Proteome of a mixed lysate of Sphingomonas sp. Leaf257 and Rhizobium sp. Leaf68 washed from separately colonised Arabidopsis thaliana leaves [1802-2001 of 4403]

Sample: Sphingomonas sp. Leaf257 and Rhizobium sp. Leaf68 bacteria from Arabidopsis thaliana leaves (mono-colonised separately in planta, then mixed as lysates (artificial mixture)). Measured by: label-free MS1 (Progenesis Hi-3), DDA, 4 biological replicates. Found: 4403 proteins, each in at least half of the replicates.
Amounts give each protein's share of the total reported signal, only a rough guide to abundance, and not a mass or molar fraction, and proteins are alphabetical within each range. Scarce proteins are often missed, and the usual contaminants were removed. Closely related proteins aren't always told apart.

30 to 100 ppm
• Transcriptional regulator AglR, LacI family (1736231.3.peg.1066) from Rhizobium sp. Leaf68
• Methenyltetrahydrofolate cyclohydrolase (EC 3.5.4.9) / Methylenetetrahydrofolate dehydrogenase (NADP+) (EC 1.5.1.5) (1736231.3.peg.1067) from Rhizobium sp. Leaf68
• Histidinol dehydrogenase (EC 1.1.1.23) (1736231.3.peg.1092) from Rhizobium sp. Leaf68
• UDP-glucose 4-epimerase (EC 5.1.3.2) (1736231.3.peg.1142) from Rhizobium sp. Leaf68
• UDP-glucose 6-dehydrogenase (EC 1.1.1.22) (1736231.3.peg.1155) from Rhizobium sp. Leaf68
• Xylose isomerase (EC 5.3.1.5) (1736231.3.peg.1263) from Rhizobium sp. Leaf68
• putative membrane protein (1736231.3.peg.1280) from Rhizobium sp. Leaf68
• hypothetical protein (1736231.3.peg.131) from Rhizobium sp. Leaf68
• TRAP transporter solute receptor, unknown substrate 6 (1736231.3.peg.1314) from Rhizobium sp. Leaf68
• hypothetical protein (1736231.3.peg.1412) from Rhizobium sp. Leaf68
• probable periplasmic protein Cj0610c {imported} (1736231.3.peg.1458) from Rhizobium sp. Leaf68
• Transcriptional regulator, AcrR family (1736231.3.peg.1464) from Rhizobium sp. Leaf68
• Oligoendopeptidase F-like protein (1736231.3.peg.1474) from Rhizobium sp. Leaf68
• FOG: TPR repeat, SEL1 subfamily (1736231.3.peg.1495) from Rhizobium sp. Leaf68
• MotB-like protein Atu3746 (1736231.3.peg.1499) from Rhizobium sp. Leaf68
• Phosphoglucosamine mutase (EC 5.4.2.10) (1736231.3.peg.1545) from Rhizobium sp. Leaf68
• Urease accessory protein UreE (1736231.3.peg.1639) from Rhizobium sp. Leaf68
• Antitoxin HigA (1736231.3.peg.1643) from Rhizobium sp. Leaf68
• L-arabinose ABC transporter, ATP-binding protein AraG (1736231.3.peg.1686) from Rhizobium sp. Leaf68
• Uricase (urate oxidase) (EC 1.7.3.3) (1736231.3.peg.1707) from Rhizobium sp. Leaf68
• Choline binding ABC transport system ATP-binding protein ChoV (1736231.3.peg.1749) from Rhizobium sp. Leaf68
• 2-isopropylmalate synthase (EC 2.3.3.13) (1736231.3.peg.1773) from Rhizobium sp. Leaf68
• Glutathione S-transferase, omega (EC 2.5.1.18) (1736231.3.peg.1777) from Rhizobium sp. Leaf68
• 1736231.3.peg.178 from Rhizobium sp. Leaf68
• FIG003603: membrane protein, putative (1736231.3.peg.1784) from Rhizobium sp. Leaf68
• Ubiquinol-cytochrome C reductase, cytochrome C1 subunit (1736231.3.peg.1807) from Rhizobium sp. Leaf68
• Cold shock protein of CSP family (1736231.3.peg.1842) from Rhizobium sp. Leaf68
• N-acetylglucosamine-1-phosphate uridyltransferase (EC 2.7.7.23) / Glucosamine-1-phosphate N-acetyltransferase (EC 2.3.1.157) (1736231.3.peg.1902) from Rhizobium sp. Leaf68
• UDP-N-acetylglucosamine--N-acetylmuramyl-(pentapeptide) pyrophosphoryl-undecaprenol N-acetylglucosamine transferase (EC 2.4.1.227) (1736231.3.peg.1964) from Rhizobium sp. Leaf68
• Protein-methionine-sulfoxide reductase catalytic subunit MsrP (1736231.3.peg.2112) from Rhizobium sp. Leaf68
• Glutathione S-transferase (EC 2.5.1.18) (1736231.3.peg.2150) from Rhizobium sp. Leaf68
• Glutathione S-transferase (EC 2.5.1.18) (1736231.3.peg.2167) from Rhizobium sp. Leaf68
• Peptidyl-prolyl cis-trans isomerase PpiD (EC 5.2.1.8) (1736231.3.peg.2219) from Rhizobium sp. Leaf68
• Threonine dehydrogenase and related Zn-dependent dehydrogenases (1736231.3.peg.2360) from Rhizobium sp. Leaf68
• hypothetical protein (1736231.3.peg.2379) from Rhizobium sp. Leaf68
• 1736231.3.peg.2395 from Rhizobium sp. Leaf68
• 5'-nucleotidase SurE (EC 3.1.3.5) (1736231.3.peg.2440) from Rhizobium sp. Leaf68
• ATP-dependent RNA helicase Atu1833 (1736231.3.peg.2462) from Rhizobium sp. Leaf68
• Glycerol ABC transporter, ATP-binding protein GlpT (1736231.3.peg.2488) from Rhizobium sp. Leaf68
• Alkanal monooxygenase alpha chain (EC 1.14.14.3) (1736231.3.peg.2493) from Rhizobium sp. Leaf68
• hypothetical protein (1736231.3.peg.2509) from Rhizobium sp. Leaf68
• Putative oxidoreducatse SCO7286 (1736231.3.peg.2515) from Rhizobium sp. Leaf68
• hypothetical protein (1736231.3.peg.2533) from Rhizobium sp. Leaf68
• Putative oxidoreductase (1736231.3.peg.2615) from Rhizobium sp. Leaf68
• hypothetical protein (1736231.3.peg.2632) from Rhizobium sp. Leaf68
• Polyphosphate glucokinase (EC 2.7.1.63) (1736231.3.peg.2773) from Rhizobium sp. Leaf68
• Periplasmic aromatic aldehyde oxidoreductase, FAD binding subunit YagS (1736231.3.peg.2845) from Rhizobium sp. Leaf68
• Pyruvate dehydrogenase (quinone) (EC 1.2.5.1) (1736231.3.peg.2870) from Rhizobium sp. Leaf68
• ABC transporter, substrate-binding protein (cluster 10, nitrate/sulfonate/bicarbonate) (1736231.3.peg.2877) from Rhizobium sp. Leaf68
• hypothetical protein (1736231.3.peg.2968) from Rhizobium sp. Leaf68
• Nucleoside 5-triphosphatase RdgB (dHAPTP, dITP, XTP-specific) (EC 3.6.1.66) (1736231.3.peg.3059) from Rhizobium sp. Leaf68
• D-amino acid dehydrogenase (EC 1.4.99.6) (1736231.3.peg.3092) from Rhizobium sp. Leaf68
• ABC transporter, substrate-binding protein (cluster 5, nickel/peptides/opines) (1736231.3.peg.3096) from Rhizobium sp. Leaf68
• ATP-DEPENDENT PROTEASE SUBUNIT (1736231.3.peg.316) from Rhizobium sp. Leaf68
• Flavoredoxin (1736231.3.peg.3221) from Rhizobium sp. Leaf68
• Uncharacterized protein Atu0170, clustered with phosphonate utilization (1736231.3.peg.3225) from Rhizobium sp. Leaf68
• Glutathione-independent formaldehyde dehydrogenase (EC 1.2.1.46) (1736231.3.peg.3254) from Rhizobium sp. Leaf68
• DNA translocase FtsK (1736231.3.peg.3274) from Rhizobium sp. Leaf68
• Hypothetical protein Oant_0359 (1736231.3.peg.3275) from Rhizobium sp. Leaf68
• Transcription termination protein NusB (1736231.3.peg.3284) from Rhizobium sp. Leaf68
• FIG140336: TPR domain protein (1736231.3.peg.3341) from Rhizobium sp. Leaf68
• Propionyl-CoA carboxylase biotin-containing subunit (EC 6.4.1.3) (1736231.3.peg.3526) from Rhizobium sp. Leaf68
• Propionyl-CoA carboxylase carboxyl transferase subunit (EC 6.4.1.3) (1736231.3.peg.3527) from Rhizobium sp. Leaf68
• ABC transporter, ATP-binding protein (cluster 3, basic aa/glutamine/opines) (1736231.3.peg.3560) from Rhizobium sp. Leaf68
• Acyl-CoA dehydrogenase (1736231.3.peg.3595) from Rhizobium sp. Leaf68
• Transcriptional regulator, AsnC family (1736231.3.peg.3624) from Rhizobium sp. Leaf68
• Molybdenum ABC transporter, substrate-binding protein ModA (1736231.3.peg.3628) from Rhizobium sp. Leaf68
• Metal-dependent hydrolases of the beta-lactamase superfamily I (1736231.3.peg.3645) from Rhizobium sp. Leaf68
• Arylesterase precursor (EC 3.1.1.2) (1736231.3.peg.3737) from Rhizobium sp. Leaf68
• 3-isopropylmalate dehydratase large subunit (EC 4.2.1.33) (1736231.3.peg.3756) from Rhizobium sp. Leaf68
• Altronate dehydratase (EC 4.2.1.7) (1736231.3.peg.3887) from Rhizobium sp. Leaf68
• Transcription termination factor Rho (1736231.3.peg.3898) from Rhizobium sp. Leaf68
• FIG041266: ATP-dependent nuclease subunit B (1736231.3.peg.3926) from Rhizobium sp. Leaf68
• Imidazole glycerol phosphate synthase cyclase subunit (1736231.3.peg.3940) from Rhizobium sp. Leaf68
• Imidazole glycerol phosphate synthase amidotransferase subunit HisH (1736231.3.peg.3942) from Rhizobium sp. Leaf68
• Ornithine cyclodeaminase (EC 4.3.1.12) (1736231.3.peg.3954) from Rhizobium sp. Leaf68
• Polysaccharide pyruvyl transferase EpsO (1736231.3.peg.4053) from Rhizobium sp. Leaf68
• dTDP-glucose 4,6-dehydratase (EC 4.2.1.46) (1736231.3.peg.4062) from Rhizobium sp. Leaf68
• Cephalosporin hydroxylase (1736231.3.peg.4081) from Rhizobium sp. Leaf68
• Lipoprotein releasing system transmembrane protein LolC/LolE (1736231.3.peg.409) from Rhizobium sp. Leaf68
• Diaminopimelate decarboxylase (EC 4.1.1.20) (1736231.3.peg.4100) from Rhizobium sp. Leaf68
• ABC transporter, substrate-binding protein (cluster 2, ribose/xylose/arabinose/galactose) (1736231.3.peg.4206) from Rhizobium sp. Leaf68
• Gfa-like protein (1736231.3.peg.427) from Rhizobium sp. Leaf68
• hypothetical protein (1736231.3.peg.4271) from Rhizobium sp. Leaf68
• Type I restriction-modification system, restriction subunit R (EC 3.1.21.3) (1736231.3.peg.4315) from Rhizobium sp. Leaf68
• hypothetical protein (1736231.3.peg.4334) from Rhizobium sp. Leaf68
• RND efflux system, membrane fusion protein (1736231.3.peg.4394) from Rhizobium sp. Leaf68
• Ribonuclease D (EC 3.1.26.3) (1736231.3.peg.4413) from Rhizobium sp. Leaf68
• FolM Alternative dihydrofolate reductase 1 (1736231.3.peg.4431) from Rhizobium sp. Leaf68
• Arginase (EC 3.5.3.1) (1736231.3.peg.4439) from Rhizobium sp. Leaf68
• hypothetical protein (1736231.3.peg.446) from Rhizobium sp. Leaf68
• Ornithine carbamoyltransferase (EC 2.1.3.3) (1736231.3.peg.4538) from Rhizobium sp. Leaf68
• N-acetylornithine aminotransferase (EC 2.6.1.11) (1736231.3.peg.4539) from Rhizobium sp. Leaf68
• GcrA cell cycle regulator (1736231.3.peg.4540) from Rhizobium sp. Leaf68
• Inner membrane protein translocase and chaperone YidC, long form (1736231.3.peg.4638) from Rhizobium sp. Leaf68
• Polygalacturonase (EC 3.2.1.15) (1736231.3.peg.491) from Rhizobium sp. Leaf68
• Transcriptional regulator PA2737, MerR family (1736231.3.peg.517) from Rhizobium sp. Leaf68
• Phosphate:acyl-ACP acyltransferase PlsX (EC 2.3.1.n2) (1736231.3.peg.520) from Rhizobium sp. Leaf68
• D-galactose 1-dehydrogenase (EC 1.1.1.48) (1736231.3.peg.532) from Rhizobium sp. Leaf68
• Lysine decarboxylase family (1736231.3.peg.589) from Rhizobium sp. Leaf68
• Signal peptidase I (EC 3.4.21.89) (1736231.3.peg.621) from Rhizobium sp. Leaf68
• Putative phosphatase (1736231.3.peg.652) from Rhizobium sp. Leaf68
• Uncharacterized glycosyl hyrdrolase YieL (1736231.3.peg.653) from Rhizobium sp. Leaf68
• Pentapeptide repeat family protein (1736231.3.peg.683) from Rhizobium sp. Leaf68
• Probable serine protease do-like precursor (1736231.3.peg.704) from Rhizobium sp. Leaf68
• Universal stress protein F (1736231.3.peg.734) from Rhizobium sp. Leaf68
• Sucrose-6-phosphate hydrolase (EC 3.2.1.26) (1736231.3.peg.740) from Rhizobium sp. Leaf68
• L,D-transpeptidase (1736231.3.peg.811) from Rhizobium sp. Leaf68
• tRNA(1)(Val) (adenine(37)-N(6))-methyltransferase (EC 2.1.1.223) (1736231.3.peg.950) from Rhizobium sp. Leaf68
• hypothetical protein (1736309.3.peg.1045) from Sphingomonas sp. Leaf257
• Putative glycosyltransferase (1736309.3.peg.1081) from Sphingomonas sp. Leaf257
• hypothetical protein (1736309.3.peg.1082) from Sphingomonas sp. Leaf257
• hypothetical protein (1736309.3.peg.1114) from Sphingomonas sp. Leaf257
• hypothetical protein (1736309.3.peg.1202) from Sphingomonas sp. Leaf257
• hypothetical protein (1736309.3.peg.1215) from Sphingomonas sp. Leaf257
• Mobile element protein (1736309.3.peg.1240) from Sphingomonas sp. Leaf257
• DNA polymerase III delta prime subunit (EC 2.7.7.7) (1736309.3.peg.1252) from Sphingomonas sp. Leaf257
• Translation elongation factor LepA (1736309.3.peg.1283) from Sphingomonas sp. Leaf257
• hypothetical protein (1736309.3.peg.1288) from Sphingomonas sp. Leaf257
• hypothetical protein (1736309.3.peg.129) from Sphingomonas sp. Leaf257
• 2'-5' RNA ligase (1736309.3.peg.144) from Sphingomonas sp. Leaf257
• hypothetical protein (1736309.3.peg.1459) from Sphingomonas sp. Leaf257
• Protein translocase subunit SecE (1736309.3.peg.1477) from Sphingomonas sp. Leaf257
• N-acetylmuramoyl-L-alanine amidase (EC 3.5.1.28) (1736309.3.peg.1706) from Sphingomonas sp. Leaf257
• FIG00636652: hypothetical protein (1736309.3.peg.1712) from Sphingomonas sp. Leaf257
• Free methionine-(R)-sulfoxide reductase, contains GAF domain (1736309.3.peg.1757) from Sphingomonas sp. Leaf257
• Glycosyltransferase (1736309.3.peg.1769) from Sphingomonas sp. Leaf257
• Hydrolase, haloacid delahogenase-like family (1736309.3.peg.1775) from Sphingomonas sp. Leaf257
• Aspartate carbamoyltransferase (EC 2.1.3.2) (1736309.3.peg.1808) from Sphingomonas sp. Leaf257
• D-alanine--D-alanine ligase (EC 6.3.2.4) (1736309.3.peg.1866) from Sphingomonas sp. Leaf257
• 16S rRNA (cytosine(1402)-N(4))-methyltransferase (EC 2.1.1.199) (1736309.3.peg.1878) from Sphingomonas sp. Leaf257
• Putative DNA-binding protein (1736309.3.peg.1891) from Sphingomonas sp. Leaf257
• 3'-to-5' exoribonuclease RNase R (1736309.3.peg.1983) from Sphingomonas sp. Leaf257
• S-formylglutathione hydrolase (EC 3.1.2.12) (1736309.3.peg.2057) from Sphingomonas sp. Leaf257
• Polyketide synthase modules and related proteins (1736309.3.peg.208) from Sphingomonas sp. Leaf257
• hypothetical protein (1736309.3.peg.2103) from Sphingomonas sp. Leaf257
• hypothetical protein (1736309.3.peg.2205) from Sphingomonas sp. Leaf257
• hypothetical protein (1736309.3.peg.225) from Sphingomonas sp. Leaf257
• putative oxidoreductase, nitronate monooxygenase family (1736309.3.peg.230) from Sphingomonas sp. Leaf257
• hypothetical protein (1736309.3.peg.2303) from Sphingomonas sp. Leaf257
• hypothetical protein (1736309.3.peg.2313) from Sphingomonas sp. Leaf257
• PTS system permease (IIAMan), nitrogen regulatory IIA protein (1736309.3.peg.2348) from Sphingomonas sp. Leaf257
• hypothetical protein (1736309.3.peg.2368) from Sphingomonas sp. Leaf257
• DNA repair protein RadA (1736309.3.peg.2397) from Sphingomonas sp. Leaf257
• Sensor histidine kinase PrrB (RegB) (EC 2.7.3.-) (1736309.3.peg.2434) from Sphingomonas sp. Leaf257
• Cytidine deaminase (EC 3.5.4.5) (1736309.3.peg.244) from Sphingomonas sp. Leaf257
• Glucoamylase (EC 3.2.1.3) (1736309.3.peg.2443) from Sphingomonas sp. Leaf257
• Glucose-methanol-choline (GMC) oxidoreductase:NAD binding site (1736309.3.peg.2541) from Sphingomonas sp. Leaf257
• RidA/YER057c/UK114 superfamily, group 3 (1736309.3.peg.2586) from Sphingomonas sp. Leaf257
• Uncharacterized protein CC_3061 (1736309.3.peg.2708) from Sphingomonas sp. Leaf257
• Efflux transport system, outer membrane factor (OMF) lipoprotein (1736309.3.peg.2733) from Sphingomonas sp. Leaf257
• Peptide chain release factor 3 (1736309.3.peg.2969) from Sphingomonas sp. Leaf257
• Apolipoprotein N-acyltransferase / Copper homeostasis protein CutE (1736309.3.peg.3070) from Sphingomonas sp. Leaf257
• Scaffold protein for [4Fe-4S] cluster assembly ApbC, MRP-like (1736309.3.peg.3128) from Sphingomonas sp. Leaf257
• 1736309.3.peg.3194 from Sphingomonas sp. Leaf257
• 1736309.3.peg.3264 from Sphingomonas sp. Leaf257
• hypothetical protein (1736309.3.peg.3352) from Sphingomonas sp. Leaf257
• Succinylarginine dihydrolase (EC 3.5.3.23) (1736309.3.peg.3364) from Sphingomonas sp. Leaf257
• Na+-driven multidrug efflux pump (1736309.3.peg.3411) from Sphingomonas sp. Leaf257
• Lipoprotein-releasing system ATP-binding protein LolD (1736309.3.peg.3435) from Sphingomonas sp. Leaf257
• Transcriptional regulator AmpR, LysR family (1736309.3.peg.3448) from Sphingomonas sp. Leaf257
• hypothetical protein (1736309.3.peg.350) from Sphingomonas sp. Leaf257
• Transcription-repair coupling factor (1736309.3.peg.3539) from Sphingomonas sp. Leaf257
• Hydrolase (1736309.3.peg.3635) from Sphingomonas sp. Leaf257
• NADH-ubiquinone oxidoreductase chain H (EC 1.6.5.3) (1736309.3.peg.3686) from Sphingomonas sp. Leaf257
• Maltodextrin glucosidase (EC 3.2.1.20) (1736309.3.peg.3722) from Sphingomonas sp. Leaf257
• Transcriptional regulator, IclR family (1736309.3.peg.3728) from Sphingomonas sp. Leaf257
• Glucosamine-6-phosphate deaminase [isomerizing], alternative (EC 3.5.99.6) (1736309.3.peg.3733) from Sphingomonas sp. Leaf257
• Predicted transcriptional regulator of N-Acetylglucosamine utilization, GntR family (1736309.3.peg.3734) from Sphingomonas sp. Leaf257
• Eukaryotic translation initiation factor 3 subunit 10 (1736309.3.peg.3782) from Sphingomonas sp. Leaf257
• Isoaspartyl aminopeptidase (EC 3.4.19.5) @ Asp-X dipeptidase (1736309.3.peg.3798) from Sphingomonas sp. Leaf257
• hypothetical protein (1736309.3.peg.3863) from Sphingomonas sp. Leaf257
• hypothetical protein (1736309.3.peg.3887) from Sphingomonas sp. Leaf257
• Outer membrane lipoprotein carrier protein LolA (1736309.3.peg.3895) from Sphingomonas sp. Leaf257
• Exodeoxyribonuclease III (EC 3.1.11.2) (1736309.3.peg.3896) from Sphingomonas sp. Leaf257
• hypothetical protein (1736309.3.peg.4034) from Sphingomonas sp. Leaf257
• Bis(5'-nucleosyl)-tetraphosphatase (asymmetrical) (EC 3.6.1.17) (1736309.3.peg.405) from Sphingomonas sp. Leaf257
• hypothetical protein (1736309.3.peg.4076) from Sphingomonas sp. Leaf257
• 3-dehydroquinate dehydratase II (EC 4.2.1.10) (1736309.3.peg.4117) from Sphingomonas sp. Leaf257
• Quinolinate phosphoribosyltransferase [decarboxylating] (EC 2.4.2.19) (1736309.3.peg.4137) from Sphingomonas sp. Leaf257
• HTH-type transcriptional regulator PetP (1736309.3.peg.4188) from Sphingomonas sp. Leaf257
• hypothetical protein (1736309.3.peg.4200) from Sphingomonas sp. Leaf257
• hypothetical protein (1736309.3.peg.4201) from Sphingomonas sp. Leaf257
• Periplasmic aromatic aldehyde oxidoreductase, FAD binding subunit YagS (1736309.3.peg.4205) from Sphingomonas sp. Leaf257
• 1-deoxy-D-xylulose 5-phosphate reductoisomerase (EC 1.1.1.267) (1736309.3.peg.4226) from Sphingomonas sp. Leaf257
• Signal peptidase I (EC 3.4.21.89) (1736309.3.peg.423) from Sphingomonas sp. Leaf257
• Cell division organizing protein PopZ (1736309.3.peg.4241) from Sphingomonas sp. Leaf257
• Alpha-N-acetylglucosaminidase (EC 3.2.1.50) (1736309.3.peg.4274) from Sphingomonas sp. Leaf257
• Protein containing domains DUF404, DUF407, DUF403 (1736309.3.peg.486) from Sphingomonas sp. Leaf257
• Protein containing transglutaminase-like domain, putative cysteine protease (1736309.3.peg.487) from Sphingomonas sp. Leaf257
• Chromosomal replication initiator protein DnaA (1736309.3.peg.52) from Sphingomonas sp. Leaf257
• MBL-fold metallo-hydrolase superfamily (1736309.3.peg.536) from Sphingomonas sp. Leaf257
• Putative reductase (1736309.3.peg.547) from Sphingomonas sp. Leaf257
• hypothetical protein (1736309.3.peg.577) from Sphingomonas sp. Leaf257
• Dienelactone hydrolase family protein (1736309.3.peg.694) from Sphingomonas sp. Leaf257
• Ubiquinol-cytochrome C reductase iron-sulfur subunit (EC 1.10.2.2) (1736309.3.peg.730) from Sphingomonas sp. Leaf257
• Gluconolactonase (EC 3.1.1.17) (1736309.3.peg.83) from Sphingomonas sp. Leaf257
• 1736309.3.peg.913 from Sphingomonas sp. Leaf257
• D-xylose proton-symporter XylE (1736309.3.peg.997) from Sphingomonas sp. Leaf257
• Transcriptional regulator, LacI family (1736309.3.peg.998) from Sphingomonas sp. Leaf257